# Arabidopsis thaliana At5g52882 AT5G52882 protein

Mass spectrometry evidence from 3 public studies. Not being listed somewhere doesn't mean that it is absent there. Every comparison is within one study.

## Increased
  nitrogen starvation vs control with nitrogen — Arabidopsis thaliana Col-0 plants — 39x (n=4)
  nitrogen starvation vs control with nitrogen, in atg7 knockout — Arabidopsis thaliana plants — 5.2x (n=4)
  nitrogen starvation vs control with nitrogen, in atg8 nine-gene mutant — Arabidopsis thaliana plants — 3.4x (n=4)

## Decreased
  phosphate vs phosphate-starved — Arabidopsis thaliana suspension cell cultures — 2.4x (n=4)
  phosphite vs phosphate-starved — Arabidopsis thaliana suspension cell cultures — 3.5x (n=4)
  carbon starvation vs control with carbon — Arabidopsis thaliana Col-0 plants — quantified only in control (n=4)
  carbon starvation vs control with carbon, in atg8 nine-gene mutant — Arabidopsis thaliana plants — quantified only in atg8 control (n=4)

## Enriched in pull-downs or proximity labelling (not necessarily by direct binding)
  NRPD1-3xFLAG pull-down vs nrpd1-3 mutant without tag — anti-FLAG pull-downs from flowers of Arabidopsis thaliana — quantified only in NRPD1 WT (n=3)